Homo sapiens Cell adhesion molecule CEACAM21 (CEACAM21) [Q3KPI0]

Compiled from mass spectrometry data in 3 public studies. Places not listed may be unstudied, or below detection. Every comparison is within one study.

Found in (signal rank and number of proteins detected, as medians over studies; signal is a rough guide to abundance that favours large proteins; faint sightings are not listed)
- neutrophils: no. 2200 of 5000 (1 study)

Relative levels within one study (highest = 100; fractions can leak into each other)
- REH cells cell surface 100

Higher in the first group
- signet ring carcinoma cells vs non-cancerous epithelial cells [laser-microdissected cells from formalin-fixed prostate tissue of a patient with signet ring cell carcinoma]: quantified only in signet ring cells (n=3)